**Spata1 – Spermatogenesis-associated protein 1, Mus musculus**

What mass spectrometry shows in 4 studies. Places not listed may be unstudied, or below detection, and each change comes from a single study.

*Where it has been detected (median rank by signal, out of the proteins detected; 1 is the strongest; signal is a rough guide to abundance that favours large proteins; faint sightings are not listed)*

- urine: rank 700 of 2000 (1 study)
- round spermatids: rank 3100 of 6100 (2 studies, 3000 to 3200)
- testis: rank 5200 of 8400 (1 study)

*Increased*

- sorted male germ cells from mouse testis; round spermatids vs late diplotene spermatocytes: 2.3× (n=3)
- sorted male germ cells from mouse testis; early diplotene vs late pachytene spermatocytes: 1.7× (n=3)

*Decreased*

- 24 h urine collections from adult LRP2(fl/fl);apoE-Cre mice; proximal tubule megalin deletion vs Cre-negative control, before cardiac arrest and CPR: 3.1× (n=2)